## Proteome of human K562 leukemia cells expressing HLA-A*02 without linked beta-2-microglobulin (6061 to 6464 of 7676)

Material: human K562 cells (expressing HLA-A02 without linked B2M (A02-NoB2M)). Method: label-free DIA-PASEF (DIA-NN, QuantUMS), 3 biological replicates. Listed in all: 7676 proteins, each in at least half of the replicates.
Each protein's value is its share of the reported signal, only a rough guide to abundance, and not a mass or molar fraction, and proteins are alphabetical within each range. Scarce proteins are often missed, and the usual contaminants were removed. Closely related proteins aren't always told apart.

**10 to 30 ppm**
Monoacylglycerol lipase ABHD6 (ABHD6); Costars family protein ABRACL (ABRACL); Alpha-hemoglobin-stabilizing protein (AHSP); tRNA (carboxymethyluridine(34)-5-O)-methyltransferase ALKBH8 (ALKBH8); Angiomotin-like protein 1 (AMOTL1); Apoptotic protease-activating factor 1 (APAF1); Protein ARK2N (ARK2N); ADP-ribosylation factor-like protein 6-interacting protein 1 (ARL6IP1); Arylsulfatase A (ARSA); Ankyrin repeat and SOCS box protein 3 (ASB3); Polycomb group protein ASXL1 (ASXL1); Autophagy-related protein 2 homolog B (ATG2B); Sodium/potassium-transporting ATPase subunit beta-1 (ATP1B1); Beta-1,4-glucuronyltransferase 1 (B4GAT1); BPTF-associated chromatin complex component 1 (BACC1); Bcl2-associated agonist of cell death (BAD); Transcription factor IIIB 90 kDa subunit (BRF1); UPF0711 protein C18orf21 (C18orf21); CDK2-associated and cullin domain-containing protein 1 (CACUL1); Carnosine N-methyltransferase (CARNMT1); Coiled-coil domain-containing protein 82 (CCDC82); CD81 antigen (CD81); Serine/threonine-protein kinase MRCK beta (CDC42BPB); Cyclin-dependent kinase 17 (CDK17); Cilia- and flagella-associated protein 410 (CFAP410); Metal transporter CNNM4 (CNNM4); CREB-regulated transcription coactivator 3 (CRTC3); CBP80/20-dependent translation initiation factor (CTIF); Diacylglycerol lipase-beta (DAGLB).
DENN domain-containing protein 1A (DENND1A); Dehydrogenase/reductase SDR family member 2, mitochondrial (DHRS2); Receptor-binding cancer antigen expressed on SiSo cells (EBAG9); EF-hand domain-containing protein D1 (EFHD1); Eukaryotic translation initiation factor 4E transporter (EIF4ENIF1); BRCA2-interacting transcriptional repressor EMSY (EMSY); EVI5-like protein (EVI5L); Ena/VASP-like protein (EVL); Exostosin-2 (EXT2); Protein FAM177A1 (FAM177A1); Fanconi anemia group A protein (FANCA); F-box/LRR-repeat protein 19 (FBXL19); FK506-binding protein-like (FKBPL); Choline/ethanolamine transporter FLVCR1 (FLVCR1); FUN14 domain-containing protein 1 (FUNDC1); Gamma-glutamylaminecyclotransferase (GGACT); Glucocorticoid-induced transcript 1 protein (GLCCI1); Vasculin (GPBP1); Putative GTP-binding protein 6 (GTPBP6); Probable E3 ubiquitin-protein ligase HECTD4 (HECTD4); 3'-5' exoribonuclease HELZ2 (HELZ2); BLOC-2 complex member HPS3 (HPS3); Intercellular adhesion molecule 5 (ICAM5); Protein IMPACT (IMPACT); INO80 complex subunit E (INO80E); Protein ITPRID2 (ITPRID2); 2-oxoglutarate and iron-dependent oxygenase JMJD4 (JMJD4); Jerky protein homolog-like (JRKL); Voltage-gated potassium channel subunit beta-2 (KCNAB2).
Keratinocyte-associated transmembrane protein 2 (KCT2); BTB/POZ domain-containing adapter for CUL3-mediated RhoA degradation protein 3 (KCTD10); Kinesin-like protein KIF16B (KIF16B); Krev interaction trapped protein 1 (KRIT1); Lethal(3)malignant brain tumor-like protein 2 (L3MBTL2); Leptin receptor (LEPR); Legumain (LGMN); DNA ligase 4 (LIG4); LIM and senescent cell antigen-like-containing domain protein 3 (LIMS3/LIMS4); Protein lin-9 homolog (LIN9); Lipase maturation factor 2 (LMF2); Serine/threonine-protein kinase LMTK2 (LMTK2); Phosphatidate phosphatase LPIN2 (LPIN2); Volume-regulated anion channel subunit LRRC8E (LRRC8E); Leucine-rich repeat and coiled-coil domain-containing protein 1 (LRRCC1); Dual specificity mitogen-activated protein kinase kinase 3 (MAP2K3); Mitogen-activated protein kinase kinase kinase kinase 5 (MAP4K5); Calcium uniporter regulatory subunit MCUb, mitochondrial (MCUB); Homeobox protein Meis1 (MEIS1); Major facilitator superfamily domain-containing protein 6 (MFSD6); E3 ubiquitin-protein ligase makorin-1 (MKRN1); Protein AF-17 (MLLT6); MLX-interacting protein (MLXIP); MOB kinase activator 3B (MOB3B); rRNA methyltransferase 2, mitochondrial (MRM2); Methionyl-tRNA formyltransferase, mitochondrial (MTFMT); N-acylethanolamine-hydrolyzing acid amidase (NAAA); Endonuclease 8-like 2 (NEIL2); Serine/threonine-protein kinase Nek1 (NEK1).
Nocturnin (NOCT); Nucleolar protein 4-like (NOL4L); GATOR1 complex protein NPRL3 (NPRL3); Histone-lysine N-methyltransferase, H3 lysine-36 specific (NSD1); Oxysterol-binding protein 2 (OSBP2); PAN2-PAN3 deadenylation complex subunit PAN3 (PAN3); PAS domain-containing serine/threonine-protein kinase (PASK); 3',5'-cyclic-AMP phosphodiesterase 4A (PDE4A); PHD finger protein 21A (PHF21A); E3 ubiquitin-protein ligase Praja-2 (PJA2); 1-phosphatidylinositol 4,5-bisphosphate phosphodiesterase beta-2 (PLCB2); Polyisoprenoid diphosphate/phosphate phosphohydrolase PLPP6 (PLPP6); Peptidyl-prolyl cis-trans isomerase C (PPIC); Receptor-type tyrosine-protein phosphatase S (PTPRS); RAD51-associated protein 1 (RAD51AP1); DNA repair and recombination protein RAD54-like (RAD54L); Ras GTPase-activating protein 2 (RASA2); Ribonucleoprotein PTB-binding 2 (RAVER2); Serine hydrolase RBBP9 (RBBP9); Ral guanine nucleotide dissociation stimulator-like 2 (RGL2); Regulator of G-protein signaling 3 (RGS3); Guanine nucleotide exchange factor subunit RIC1 (RIC1); RILP-like protein 2 (RILPL2); Ribosomal protein S6 kinase delta-1 (RPS6KC1); Secretion-regulating guanine nucleotide exchange factor (SERGEF); E3 ubiquitin-protein ligase SHPRH (SHPRH); Single-strand selective monofunctional uracil DNA glycosylase (SMUG1); Sorting nexin-30 (SNX30); Vinexin (SORBS3).
Sterol regulatory element-binding protein 2 (SREBF2); Serine/arginine-rich splicing factor 8 (SRSF8); Histone-lysine N-methyltransferase SUV39H2 (SUV39H2); Synaptojanin-1 (SYNJ1); TGF-beta-activated kinase 1 and MAP3K7-binding protein 3 (TAB3); Transcriptional adapter 1 (TADA1); Transcription initiation factor TFIID subunit 11 (TAF11); Transcriptional enhancer factor TEF-1 (TEAD1); Tight junction-associated protein 1 (TJAP1); TNFAIP3-interacting protein 1 (TNIP1); Tripartite motif-containing protein 5 (TRIM5); Gamma-tubulin complex component 6 (TUBGCP6); RING finger protein 37 (UBOX5); Ceramide glucosyltransferase (UGCG); UBAP1-MVB12-associated (UMA)-domain containing protein 1 (UMAD1); Ubiquinol-cytochrome c reductase complex assembly factor 4 (UQCC4); Ubiquitin carboxyl-terminal hydrolase 20 (USP20); DNA repair protein XRCC3 (XRCC3); Zinc finger and BTB domain-containing protein 21 (ZBTB21); Zinc finger CCCH-type with G patch domain-containing protein (ZGPAT); Zinc finger protein with KRAB and SCAN domains 3 (ZKSCAN3); Zinc finger protein 148 (ZNF148); Zinc finger protein 655 (ZNF655).

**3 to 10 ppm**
Isobutyryl-CoA dehydrogenase, mitochondrial (ACAD8); Peroxisomal acyl-coenzyme A oxidase 3 (ACOX3); Actin-like protein 8 (ACTL8); Acylphosphatase-2 (ACYP2); Disintegrin and metalloproteinase domain-containing protein 17 (ADAM17); AFG1-like ATPase (AFG1L); 1-acyl-sn-glycerol-3-phosphate acyltransferase delta (AGPAT4); Agrin (AGRN); AFG2-interacting ribosome maturation factor (AIRIM); Aminopeptidase N (ANPEP); Arf-GAP with Rho-GAP domain, ANK repeat and PH domain-containing protein 3 (ARAP3); Cotranscriptional regulator ARB2A (ARB2A).
Rho GTPase-activating protein 45 (ARHGAP45); Rho guanine nucleotide exchange factor 40 (ARHGEF40); AT-rich interactive domain-containing protein 4A (ARID4A); ADP-ribosylation factor-like protein 5A (ARL5A); Actin-related protein 2/3 complex subunit 1A (ARPC1A); Arrestin domain-containing protein 1 (ARRDC1); Atrophin-1 (ATN1); Mitochondrial inner membrane protease ATP23 homolog (ATP23); Axin-1 (AXIN1); BRCA1-associated RING domain protein 1 (BARD1); Bcl-2-like protein 2 (BCL2L2); Protein bicaudal D homolog 1 (BICD1).
Bridge-like lipid transfer protein family member 3B (BLTP3B); Bromodomain and PHD finger-containing protein 3 (BRPF3); BTB/POZ domain-containing protein 1 (BTBD1); Protein BTG1 (BTG1); C2 domain-containing protein 2 (C2CD2); Complement C4-A (C4A); Carbonic anhydrase 13 (CA13); Calcium/calmodulin-dependent protein kinase type 1 (CAMK1); Coiled-coil alpha-helical rod protein 1 (CCHCR1); Centromere protein P (CENPP); Centrosomal protein of 76 kDa (CEP76); Cilia- and flagella-associated protein 97 (CFAP97).
Chromodomain-helicase-DNA-binding protein 6 (CHD6); Chromodomain-helicase-DNA-binding protein 7 (CHD7); Chromodomain-helicase-DNA-binding protein 9 (CHD9); Chondroitin sulfate glucuronyltransferase (CHPF2); Carbohydrate sulfotransferase 14 (CHST14); Corepressor interacting with RBPJ 1 (CIR1); Cytokine-inducible SH2-containing protein (CISH); Bis(monoacylglycero)phosphate synthase CLN5 (CLN5); Copine-7 (CPNE7); Cardiotrophin-1 (CTF1); Cytohesin-3 (CYTH3); Dystroglycan 1 (DAG1).
Death-associated protein 1 (DAP); Death-associated protein kinase 3 (DAPK3); Protein DENND6A (DENND6A); DnaJ homolog subfamily B member 14 (DNAJB14); DNL-type zinc finger protein (DNLZ); DNA (cytosine-5)-methyltransferase 3A (DNMT3A); Probable E3 ubiquitin-protein ligase DTX2 (DTX2); RNA/RNP complex-1-interacting phosphatase (DUSP11); Dymeclin (DYM); Serine/threonine-protein kinase/endoribonuclease IRE1 (ERN1); Ecotropic viral integration site 5 protein homolog (EVI5); Exocyst complex component 6B (EXOC6B).
Probable fibrosin-1 (FBRS); F-box/LRR-repeat protein 8 (FBXL8); F-box only protein 46 (FBXO46); Fibronectin (FN1); Forkhead box protein O3 (FOXO3); Fucose mutarotase (FUOM); N-acetylgalactosamine-6-sulfatase (GALNS); Guanylate-binding protein 2 (GBP2); GDP-D-glucose phosphorylase 1 (GDPGP1); Glutathione hydrolase 1 proenzyme (GGT1); Glutathione hydrolase 7 (GGT7); Glycolipid transfer protein (GLTP).
RAB6-interacting golgin (GORAB); G patch domain-containing protein 1 (GPATCH1); Protein Aster-A (GRAMD1A); HEAT repeat-containing protein 5A (HEATR5A); Homeobox protein HMX3 (HMX3); Homer protein homolog 3 (HOMER3); BLOC-3 complex member HPS1 (HPS1); Huntingtin (HTT); Inhibitor of Bruton tyrosine kinase (IBTK); Little elongation complex subunit 2 (ICE2); Gamma-interferon-inducible protein 16 (IFI16); Interferon-related developmental regulator 1 (IFRD1).
Intraflagellar transport protein 52 homolog (IFT52); Intraflagellar transport protein 56 (IFT56); Intraflagellar transport protein 81 homolog (IFT81); INO80 complex subunit C (INO80C); Integrin beta-3 (ITGB3); Centromere protein R (ITGB3BP); Integral membrane protein 2B (ITM2B); KAT8 regulatory NSL complex subunit 1 (KANSL1); Kelch repeat and BTB domain-containing protein 4 (KBTBD4); BTB/POZ domain-containing protein KCTD21 (KCTD21); BTB/POZ domain-containing protein KCTD3 (KCTD3); Lysine-specific histone demethylase 2 (KDM1B).
Lysine-specific demethylase 4A (KDM4A); Bifunctional peptidase and arginyl-hydroxylase JMJD5 (KDM8); Ketohexokinase (KHK); Kelch domain-containing protein 10 (KLHDC10); Kelch-like protein 7 (KLHL7); Histone-lysine N-methyltransferase 2B (KMT2B); N-lysine methyltransferase KMT5A (KMT5A); KICSTOR complex protein kaptin (KPTN); Galectin-12 (LGALS12); Galectin-3 (LGALS3); Leucine-rich repeat-containing protein 41 (LRRC41); Leucine-rich repeat-containing protein 42 (LRRC42).
U7 snRNA-associated Sm-like protein LSm11 (LSM11); Dual specificity mitogen-activated protein kinase kinase 5 (MAP2K5); Ensconsin (MAP7); Mitogen-activated protein kinase 6 (MAPK6); Microtubule-associated serine/threonine-protein kinase 2 (MAST2); Methylmalonyl-CoA epimerase, mitochondrial (MCEE); Induced myeloid leukemia cell differentiation protein Mcl-1 (MCL1); Mediator of RNA polymerase II transcription subunit 13 (MED13); Mediator of RNA polymerase II transcription subunit 31 (MED31); Methionine aminopeptidase 1D, mitochondrial (METAP1D); Histidine protein methyltransferase 1 homolog (METTL18); tRNA N(3)-cytidine methyltransferase METTL8, mitochondrial (METTL8).
Alpha-1,3-mannosyl-glycoprotein 4-beta-N-acetylglucosaminyltransferase B (MGAT4B); MICAL-like protein 1 (MICALL1); Vacuolar fusion protein MON1 homolog A (MON1A); MRN complex-interacting protein (MRNIP); Metallothionein-1M (MT1M/MT2A/MT1E/…); Phosphatidylinositol-3,5-bisphosphate 3-phosphatase MTMR2 (MTMR2); Mitochondrial translation release factor in rescue (MTRFR); Protein MTSS 2 (MTSS2); Structure-specific endonuclease subunit MUS81 (MUS81); Adenine DNA glycosylase (MUTYH); Myosin light chain kinase 3 (MYLK3); Unconventional myosin-XIX (MYO19).
Deubiquitinase MYSM1 (MYSM1); N-alpha-acetyltransferase 80 (NAA80); SOSS complex subunit B1 (NABP2); Protein NATD1 (NATD1); Neurobeachin-like protein 1 (NBEAL1); Nuclear receptor coactivator 1 (NCOA1); Nuclear receptor coactivator 2 (NCOA2); Nebulette (NEBL); Neuralized-like protein 4 (NEURL4); Nuclear factor 1 B-type (NFIB); Transcriptional repressor NF-X1 (NFX1); Magnesium transporter NIPA1 (NIPA1).
Uncharacterized protein NKAPD1 (NKAPD1); N-acetylneuraminate lyase (NPL); Nuclear receptor subfamily 2 group C member 1 (NR2C1); Nuclear receptor-binding protein 2 (NRBP2); P2X purinoceptor 4 (P2RX4); Prolyl 4-hydroxylase subunit alpha-2 (P4HA2); Paralemmin-3 (PALM3); Protein mono-ADP-ribosyltransferase PARP16 (PARP16); [Pyruvate dehydrogenase [acetyl-transferring]]-phosphatase 1, mitochondrial (PDP1); Peroxisomal membrane protein PEX13 (PEX13); Protein-glucosylgalactosylhydroxylysine glucosidase (PGGHG); Polyhomeotic-like protein 3 (PHC3).
PHD finger protein 12 (PHF12); E3 SUMO-protein ligase PIAS4 (PIAS4); Phosphatidylinositol N-acetylglucosaminyltransferase subunit P (PIGP); Serine/threonine-protein kinase pim-1 (PIM1); Phosphomannomutase 1 (PMM1); Protein O-linked-mannose beta-1,2-N-acetylglucosaminyltransferase 1 (POMGNT1); Liprin-beta-2 (PPFIBP2); Serine/threonine-protein phosphatase 2A regulatory subunit B'' subunit gamma (PPP2R3C); Major prion protein (PRNP); Proline and serine-rich protein 2 (PROSER2); Proline-rich protein 11 (PRR11); Proline-rich protein 12 (PRR12).
Phosphoribosyltransferase domain-containing protein 1 (PRTFDC1); Receptor-type tyrosine-protein phosphatase F (PTPRF); Pygopus homolog 2 (PYGO2); R3H domain-containing protein 1 (R3HDM1); Ras-related protein Rab-33B (RAB33B); DNA repair protein RAD51 homolog 4 (RAD51D); Ran-binding protein 6 (RANBP6); Rap guanine nucleotide exchange factor 1 (RAPGEF1); Ras association domain-containing protein 7 (RASSF7); ATP-dependent DNA helicase Q4 (RECQL4); RAB11-binding protein RELCH (RELCH); Arginine-glutamic acid dipeptide repeats protein (RERE).
DNA-binding protein RFXANK (RFXANK); Zinc finger protein Rlf (RLF); E3 ubiquitin-protein ligase RNF34 (RNF34); Run domain Beclin-1-interacting and cysteine-rich domain-containing protein (RUBCN); RWD domain-containing protein 2B (RWDD2B); Retinoic acid receptor RXR-alpha (RXRA); S100P-binding protein (S100PBP); Sal-like protein 2 (SALL2); Protein salvador homolog 1 (SAV1); Protein SCAI (SCAI); Sodium channel modifier 1 (SCNM1); Protein-associating with the carboxyl-terminal domain of ezrin (SCYL3).
Syndecan-1 (SDC1); Vesicle-trafficking protein SEC22a (SEC22A); Sentrin-specific protease 6 (SENP6); Sentrin-specific protease 7 (SENP7); Sentrin-specific protease 8 (SENP8); Neuroserpin (SERPINI1); Serine/threonine-protein kinase Sgk3 (SGK3); SH2B adapter protein 3 (SH2B3); Solute carrier family 12 member 4 (SLC12A4); Thiamine transporter 1 (SLC19A2); Sodium-dependent phosphate transporter 1 (SLC20A1); Mitochondrial nicotinamide adenine dinucleotide transporter SLC25A51 (SLC25A51/SLC25A52).
Sulfate transporter (SLC26A2); Solute carrier family 26 member 6 (SLC26A6); Solute carrier family 38 member 10 (SLC38A10); Sodium- and chloride-dependent creatine transporter 1 (SLC6A8); Y+L amino acid transporter 2 (SLC7A6); Small integral membrane protein 7 (SMIM7); Sphingomyelin phosphodiesterase (SMPD1); U11/U12 small nuclear ribonucleoprotein 48 kDa protein (SNRNP48); Sorting nexin-19 (SNX19); Sorting nexin-29 (SNX29); CMP-N-acetylneuraminate-beta-galactosamide-alpha-2,3-sialyltransferase 1 (ST3GAL1); Metalloreductase STEAP3 (STEAP3).
Syntaxin-11 (STX11); Syntaxin-2 (STX2); TGF-beta-activated kinase 1 and MAP3K7-binding protein 2 (TAB2); TATA box-binding protein-associated factor RNA polymerase I subunit C (TAF1C); TBC1 domain family member 22A (TBC1D22A); TBC1 domain family member 31 (TBC1D31); V-type proton ATPase 116 kDa subunit a 3 (TCIRG1); Tudor domain-containing protein 3 (TDRD3); Tubulin epsilon and delta complex protein 1 (TEDC1); Testis-expressed protein 30 (TEX30); TCF3 fusion partner (TFPT); Metalloproteinase inhibitor 1 (TIMP1).
Transmembrane protein 135 (TMEM135); Transmembrane protein 161B (TMEM161B); Transmembrane protein 242 (TMEM242); Trinucleotide repeat-containing gene 18 protein (TNRC18); DNA topoisomerase I, mitochondrial (TOP1MT); Quinone oxidoreductase PIG3 (TP53I3); Trafficking protein particle complex subunit 14 (TRAPPC14); TRIO and F-actin-binding protein (TRIOBP); tRNA selenocysteine 1-associated protein 1 (TRNAU1AP); Transient receptor potential cation channel subfamily M member 7 (TRPM7); Tetratricopeptide repeat protein 12 (TTC12); Tetratricopeptide repeat protein 33 (TTC33).
Tetratricopeptide repeat protein 7A (TTC7A); Twinkle mtDNA helicase (TWNK); Non-receptor tyrosine-protein kinase TYK2 (TYK2); E3 ubiquitin-protein ligase E3D (UBE3D); E3 ubiquitin-protein ligase UHRF2 (UHRF2); Uracil-DNA glycosylase (UNG); UDP-glucuronic acid decarboxylase 1 (UXS1); Intermembrane lipid transfer protein VPS13B (VPS13B); WD repeat-containing protein 81 (WDR81); Protein YIPF2 (YIPF2); Transcriptional regulator Kaiso (ZBTB33); Zinc finger and BTB domain-containing protein 40 (ZBTB40).
Zinc finger and BTB domain-containing protein 43 (ZBTB43); Zinc finger CCHC domain-containing protein 7 (ZCCHC7); Palmitoyltransferase ZDHHC13 (ZDHHC13); Zinc finger X-chromosomal protein (ZFX); Zinc finger FYVE domain-containing protein 1 (ZFYVE1); Zinc finger protein 121 (ZNF121); Zinc finger protein 512B (ZNF512B); Zinc finger protein 595 (ZNF595); Zinc finger protein 672 (ZNF672); Zinc finger protein 706 (ZNF706); Zinc finger protein 865 (ZNF865); Zinc finger HIT domain-containing protein 3 (ZNHIT3).
Zinc finger ZZ-type and EF-hand domain-containing protein 1 (ZZEF1).